## Danio rerio Vacuolar-sorting protein SNF8 (snf8)

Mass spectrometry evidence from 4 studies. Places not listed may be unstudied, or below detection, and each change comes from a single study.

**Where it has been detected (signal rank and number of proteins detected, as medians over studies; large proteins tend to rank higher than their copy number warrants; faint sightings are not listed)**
  sperm [#2200 of 4700 (1 study)]
  ventricle [#3100 of 5000 (1 study)]
  atrium [#3300 of 5300 (1 study)]
  liver [#3600 of 5200 (1 study)]
  PAC2 cells [#4200 of 6400 (1 study)]